## Proteins in extracellular vesicles from human umbilical cord mesenchymal stem cells

Mesenchymal stem cells were grown out of human umbilical cord tissue and expanded to the third passage, then conditioned in medium containing fetal bovine serum that had first been ultracentrifuged to deplete bovine vesicles. Extracellular vesicles were collected from the conditioned medium by differential centrifugation and ultracentrifugation, then lysed and digested for label-free proteomics. The study asked why these cells and their vesicles speed up blood clotting, which matters for their use as therapies.

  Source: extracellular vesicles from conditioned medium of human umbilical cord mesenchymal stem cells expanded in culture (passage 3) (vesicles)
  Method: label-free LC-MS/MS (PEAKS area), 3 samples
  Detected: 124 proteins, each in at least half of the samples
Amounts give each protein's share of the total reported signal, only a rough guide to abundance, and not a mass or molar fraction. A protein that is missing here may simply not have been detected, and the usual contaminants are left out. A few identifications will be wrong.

1. ACTB | 32%
2. VIM | 22%
3. GAPDH | 8.1%
4. EEF1A1 | 4.6%
5. LGALS1 | 2.6%
6. H2BC15 | 2.2%
7. PKM | 1.6%
8. TAGLN | 1.5%
9. CFL1 | 1.5%
10. FLNA | 1.4%
11. MYL6 | 1.4%
12. CALR | 1.4%
13. PPIA | 1.4%
14. H4C1 | 1.1%
15. PFN1 | 1.1%
16. ENO1 | 0.91%
17. ANXA2 | 0.79%
18. H3C1 | 0.67%
19. TUBB | 0.63%
20. P4HB | 0.52%
21. HSPA5 | 0.5%
22. HSPA8 | 0.5%
23. S100A11 | 0.42%
24. GLRX | 0.39%
25. TMSB4X | 0.38%
26. H3C15 | 0.34%
27. TPI1 | 0.31%
28. ALDOA | 0.26%
29. HNRNPA2B1 | 0.26%
30. ANXA1 | 0.25%
31. TGM2 | 0.25%
32. EEF2 | 0.22%
33. TAGLN2 | 0.22%
34. PDIA3 | 0.21%
35. ACTN1 | 0.19%
36. ANXA5 | 0.18%
37. HSP90B1 | 0.18%
38. ATP5F1B | 0.18%
39. H3-3A | 0.17%
40. TPM2 | 0.14%
41. GSTP1 | 0.14%
42. SERPINH1 | 0.14%
43. VCL | 0.14%
44. MYL12A | 0.12%
45. PDIA6 | 0.11%
46. PTMA | 0.11%
47. PPIB | 0.11%
48. TPM4 | 0.1%
49. CAP1 | 0.087%
50. YWHAZ | 0.085%
51. PSAP | 0.084%
52. PGAM1 | 0.084%
53. HSPB1 | 0.083%
54. VCP | 0.082%
55. ACTN4 | 0.078%
56. HSPD1 | 0.076%
57. ZYX | 0.071%
58. LDHA | 0.069%
59. TXN | 0.069%, found in 2 of 3
60. H2AC14 | 0.069%
61. PTMS | 0.068%
62. NPM1 | 0.067%
63. HNRNPK | 0.06%
64. LDHB | 0.059%
65. HMGA1 | 0.056%
66. CD44 | 0.056%
67. CKAP4 | 0.051%
68. TLN1 | 0.049%
69. YWHAQ | 0.046%
70. STMN1 | 0.046%
71. ARHGDIA | 0.045%
72. CTSD | 0.044%, found in 2 of 3
73. NPC2 | 0.043%, found in 2 of 3
74. HNRNPA1 | 0.039%, found in 2 of 3
75. SERBP1 | 0.037%
76. CALU | 0.037%
77. LMNA | 0.035%
78. EIF5A | 0.035%
79. HNRNPU | 0.033%
80. HSP90AB1 | 0.033%
81. SOD1 | 0.031%
82. CALD1 | 0.031%
83. CLIC1 | 0.031%
84. MDH2 | 0.028%, found in 2 of 3
85. UBA52 | 0.028%
86. ACTBL2 | 0.026%
87. RPLP2 | 0.025%, found in 2 of 3
88. NME2 | 0.024%
89. H2AC1 | 0.024%
90. NT5E | 0.022%, found in 2 of 3
91. YBX1 | 0.019%
92. RPS6 | 0.018%
93. CD9 | 0.016%, found in 2 of 3
94. CTSB | 0.014%, found in 2 of 3
95. CCT6A | 0.014%
96. CLTC | 0.012%
97. YWHAB | 0.012%
98. PLIN3 | 0.011%, found in 2 of 3
99. HNRNPC | 0.011%
100. MARCKS | 0.0093%
101. PGK1 | 0.0087%
102. SLC25A3 | 0.0086%, found in 2 of 3
103. BASP1 | 0.0081%, found in 2 of 3
104. CNN2 | 0.0078%
105. YWHAE | 0.0075%, found in 2 of 3
106. S100A6 | 0.0073%
107. RPL12 | 0.0073%, found in 2 of 3
108. PRKCSH | 0.0064%
109. HSPA9 | 0.0057%
110. FASN | 0.0054%, found in 2 of 3
111. TUBB4B | 0.0051%, found in 2 of 3
112. RPS3A | 0.0049%
113. H1-4 | 0.0048%, found in 2 of 3
114. H1-3 | 0.0048%, found in 2 of 3
115. YWHAG | 0.0037%
116. ACTR3 | 0.0037%, found in 2 of 3
117. CSRP1 | 0.0036%, found in 2 of 3
118. TPM3 | 0.0025%
119. RPS15 | 0.0024%, found in 2 of 3
120. ITGB1 | 0.0024%
121. RPL13 | 0.002%, found in 2 of 3
122. RPLP0 | 0.0016%, found in 2 of 3
123. RPLP0P6 | 0.0016%, found in 2 of 3
124. NCL | 0.0015%, found in 2 of 3

Cytoskeletal proteins lead the list, with actin, vimentin, transgelin, cofilin and filamin, alongside glycolytic enzymes, histones and ER chaperones such as calreticulin and BiP. Annexins A1, A2 and A5 are detected; annexin A5 binds phosphatidylserine and is relevant to coagulation. An ultracentrifugation pellet can carry co-sedimenting proteins and cell debris as well as vesicles, and the histones and ER proteins may partly reflect this. Values are each protein's share of the total signal, not absolute amounts.